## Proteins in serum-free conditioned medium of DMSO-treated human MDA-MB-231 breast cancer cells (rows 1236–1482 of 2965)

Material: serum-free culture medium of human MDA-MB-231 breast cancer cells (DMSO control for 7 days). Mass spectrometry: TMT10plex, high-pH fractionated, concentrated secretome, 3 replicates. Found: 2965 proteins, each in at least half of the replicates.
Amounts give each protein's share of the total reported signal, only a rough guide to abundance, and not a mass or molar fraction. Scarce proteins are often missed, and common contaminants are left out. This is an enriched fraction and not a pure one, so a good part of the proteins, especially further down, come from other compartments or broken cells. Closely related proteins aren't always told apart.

1236. PTK2 | 0.02%
1237. CPNE1 | 0.02%
1238. SEPHS1 | 0.02%
1239. TUFM | 0.02%
1240. PAWR | 0.02%
1241. NHERF2 | 0.02%
1242. BZW1 | 0.02%
1243. AP1B1 | 0.02%
1244. QDPR | 0.02%
1245. AIFM1 | 0.02%
1246. GRPEL1 | 0.02%
1247. GCLC | 0.02%
1248. PRDX4 | 0.02%
1249. SPART | 0.02%
1250. MCM4 | 0.02%
1251. RNASE4 | 0.02%
1252. MCTS1 | 0.02%
1253. VAPA | 0.02%
1254. EFHD2 | 0.02%
1255. IKBKG | 0.02%
1256. LCMT1 | 0.02%
1257. RNMT | 0.02%
1258. CEP170 | 0.02%
1259. NECTIN3 | 0.02%
1260. RPL34 | 0.02%
1261. FEN1 | 0.02%
1262. DYNC1LI1 | 0.02%
1263. PRKAR2A | 0.02%
1264. EIF4E | 0.02%
1265. KISS1 | 0.02%
1266. TRAP1 | 0.02%
1267. IPO4 | 0.02%
1268. DFFA | 0.02%
1269. NOG | 0.02%
1270. ACYP1 | 0.02%
1271. P4HA1 | 0.02%
1272. SNRNP200 | 0.02%
1273. CHST12 | 0.02%
1274. PAPSS2 | 0.02%
1275. SMPD1 | 0.02%
1276. CPNE4 | 0.02%
1277. TSG101 | 0.02%
1278. TMEM132A | 0.02%
1279. STK24 | 0.02%
1280. ANGPTL3 | 0.02%
1281. TKFC | 0.02%
1282. TIAL1 | 0.02%
1283. WDR44 | 0.02%
1284. NT5C2 | 0.02%
1285. MYDGF | 0.02%
1286. MAN1A1 | 0.019%
1287. SOD2 | 0.019%
1288. HEXIM1 | 0.019%
1289. BMP4 | 0.019%
1290. STAT3 | 0.019%
1291. HCFC1 | 0.019%
1292. PEX19 | 0.019%
1293. GPS1 | 0.019%
1294. GALM | 0.019%
1295. WDR12 | 0.019%
1296. TMPO | 0.019%
1297. OPTN | 0.019%
1298. GSPT1 | 0.019%
1299. ABHD14B | 0.019%
1300. MT1F | 0.019%
1301. PRRC2C | 0.019%
1302. RPS25 | 0.019%
1303. COL11A1 | 0.019%
1304. PABPN1 | 0.019%
1305. TTLL12 | 0.019%
1306. SMC2 | 0.019%
1307. AARSD1 | 0.019%
1308. TCEA1 | 0.019%
1309. ASPH | 0.019%
1310. SRSF9 | 0.019%
1311. ADGRG1 | 0.019%
1312. ADAM15 | 0.019%
1313. ADAMTS13 | 0.019%
1314. MAP1S | 0.019%
1315. DCBLD2 | 0.019%
1316. IL6 | 0.019%
1317. FAP | 0.019%
1318. TCN2 | 0.019%
1319. HLA-B | 0.019%
1320. S100A4 | 0.019%
1321. IFI16 | 0.019%
1322. CPOX | 0.019%
1323. PPAT | 0.019%
1324. FAT4 | 0.019%
1325. MPST | 0.019%
1326. TNFRSF1A | 0.019%
1327. RPL27A | 0.019%
1328. DTD1 | 0.019%
1329. AHCYL1 | 0.019%
1330. NTN4 | 0.019%
1331. ANP32A | 0.019%
1332. FGFRL1 | 0.019%
1333. MIF | 0.019%
1334. MPRIP | 0.018%
1335. TIE1 | 0.018%
1336. UFD1 | 0.018%
1337. PTPRJ | 0.018%
1338. RAPH1 | 0.018%
1339. BCAM | 0.018%
1340. APIP | 0.018%
1341. ALDH2 | 0.018%
1342. EEF1E1 | 0.018%
1343. PPP1R7 | 0.018%
1344. RAB5B | 0.018%
1345. RPL23A | 0.018%
1346. NUTF2 | 0.018%
1347. CAPZA1 | 0.018%
1348. CSK | 0.018%
1349. SNAP23 | 0.018%
1350. DERA | 0.018%
1351. PCSK1N | 0.018%
1352. GPX3 | 0.018%
1353. UBL5 | 0.018%
1354. PPM1G | 0.018%
1355. SNX2 | 0.018%
1356. IFIT2 | 0.018%
1357. NIBAN1 | 0.018%
1358. DDT | 0.018%
1359. AACS | 0.018%
1360. COPE | 0.018%
1361. PIN1 | 0.018%
1362. RAB11B | 0.018%
1363. RPL31 | 0.018%
1364. SRRM2 | 0.018%
1365. RELA | 0.018%
1366. UGGT1 | 0.018%
1367. GFUS | 0.018%
1368. TUBB4B | 0.018%
1369. NIF3L1 | 0.018%
1370. CCDC6 | 0.018%
1371. DDX39B | 0.018%
1372. RPS24 | 0.018%
1373. GTF2F2 | 0.018%
1374. CDK6 | 0.018%
1375. ITPA | 0.018%
1376. PPIF | 0.018%
1377. FGFR1 | 0.018%
1378. PARVA | 0.018%
1379. ROR1 | 0.018%
1380. COL6A3 | 0.018%
1381. ANLN | 0.018%
1382. GALC | 0.018%
1383. RCN3 | 0.018%
1384. RFTN1 | 0.018%
1385. GCLM | 0.018%
1386. SEC13 | 0.018%
1387. SSBP1 | 0.018%
1388. PAIP2 | 0.018%
1389. GALNT4 | 0.018%
1390. MSH2 | 0.018%
1391. CBX1 | 0.017%
1392. SF3B2 | 0.017%
1393. EDN1 | 0.017%
1394. NOMO2 | 0.017%
1395. GPRIN1 | 0.017%
1396. PITPNA | 0.017%
1397. LRPPRC | 0.017%
1398. SF3B1 | 0.017%
1399. NDRG1 | 0.017%
1400. S100A10 | 0.017%
1401. HAPLN3 | 0.017%
1402. CHIA | 0.017%
1403. RAP1B | 0.017%
1404. FARSA | 0.017%
1405. RPS21 | 0.017%
1406. DNMT1 | 0.017%
1407. EXTL2 | 0.017%
1408. HSPBP1 | 0.017%
1409. KLKB1 | 0.017%
1410. FHL3 | 0.017%
1411. MGAT4B | 0.017%
1412. B4GAT1 | 0.017%
1413. NAPRT | 0.017%
1414. PLPBP | 0.017%
1415. SRSF3 | 0.017%
1416. ENPP2 | 0.017%
1417. FSTL3 | 0.017%
1418. RABGGTB | 0.017%
1419. SMPDL3A | 0.017%
1420. TMA7 | 0.017%
1421. PPIE | 0.017%
1422. VASN | 0.017%
1423. PRKACA | 0.017%
1424. RBBP4 | 0.017%
1425. UBFD1 | 0.017%
1426. UPP1 | 0.017%
1427. EFTUD2 | 0.017%
1428. RRM1 | 0.017%
1429. EML4 | 0.017%
1430. EIF3K | 0.017%
1431. ATP1B1 | 0.017%
1432. GOLGA4 | 0.017%
1433. BAG6 | 0.017%
1434. DUSP3 | 0.017%
1435. PPP2CA | 0.017%
1436. DHPS | 0.017%
1437. UBE2C | 0.016%
1438. ADRM1 | 0.016%
1439. QPCT | 0.016%
1440. PFKM | 0.016%
1441. FHL1 | 0.016%
1442. SNU13 | 0.016%
1443. CKAP4 | 0.016%
1444. PICALM | 0.016%
1445. CEP55 | 0.016%
1446. PCBP2 | 0.016%
1447. MRI1 | 0.016%
1448. ITGB4 | 0.016%
1449. ZPR1 | 0.016%
1450. COL6A2 | 0.016%
1451. COPS2 | 0.016%
1452. BICD2 | 0.016%
1453. ADAR | 0.016%
1454. UACA | 0.016%
1455. FMOD | 0.016%
1456. DBNL | 0.016%
1457. EIF3E | 0.016%
1458. FNTA | 0.016%
1459. PPA2 | 0.016%
1460. NUDCD2 | 0.016%
1461. MAPRE2 | 0.016%
1462. FKBP2 | 0.016%
1463. ATP6V1H | 0.016%
1464. SEC24A | 0.016%
1465. CD46 | 0.016%
1466. TSPAN4 | 0.016%
1467. NACA | 0.016%
1468. FHOD1 | 0.016%
1469. LECT2 | 0.016%
1470. CA13 | 0.016%
1471. MGAT1 | 0.016%
1472. ARFGAP1 | 0.016%
1473. MKI67 | 0.016%
1474. NENF | 0.016%
1475. BLVRB | 0.016%
1476. MEAK7 | 0.016%
1477. GNE | 0.016%
1478. PSPH | 0.016%
1479. TK1 | 0.016%
1480. MYG1 | 0.016%
1481. MTDH | 0.016%
1482. SUMO1 | 0.016%